**Ptgs2, Prostaglandin G/H synthase 2, Cricetulus griseus [G3GWV6]**

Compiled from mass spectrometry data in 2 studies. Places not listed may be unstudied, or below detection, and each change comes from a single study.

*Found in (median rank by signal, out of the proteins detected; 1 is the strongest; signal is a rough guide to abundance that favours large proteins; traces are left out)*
- CHO-K1 cells; rank 3300 of 5500 (1 study)
- CHO-K1GS cells; rank 3200 of 4700 (1 study)

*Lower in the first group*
- stationary phase (168 h) vs exponential growth phase (96 h), in non-antibody-producing CHO-K1GS cells grown in shake-flask culture: 1.5-fold (n=4)